Title: CCNB1 Cyclin B1 in Chlorocebus sabaeus

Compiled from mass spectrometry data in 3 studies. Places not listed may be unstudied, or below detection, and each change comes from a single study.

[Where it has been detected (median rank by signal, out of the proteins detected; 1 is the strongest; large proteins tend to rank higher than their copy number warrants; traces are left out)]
  COS-7 cells | no. 1100 of 7900 (1 study)
  Vero E6 cells | no. 3100 of 5100 (2 studies, 2200 to 4100)

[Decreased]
  Vero E6 African green monkey kidney cells | SARS-CoV-2 infection (24 h) vs mock | 1.5-fold (n=3)